**Trypanosoma brucei Tb927.11.9440, Component of motile flagella 63**

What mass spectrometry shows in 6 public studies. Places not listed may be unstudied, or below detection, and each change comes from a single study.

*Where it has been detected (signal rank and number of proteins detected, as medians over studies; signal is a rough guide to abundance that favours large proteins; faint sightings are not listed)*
* bloodstream form [rank 1100 of 3900 (1 study)]
* cultured cells [rank 1600 of 3700 (4 studies, 790 to 2100)]

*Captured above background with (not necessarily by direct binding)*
* TbVPS23 pull-down vs untagged control pull-down — anti-GFP pull-downs from cryomilled Trypanosoma brucei cells — 4.2x (n=2)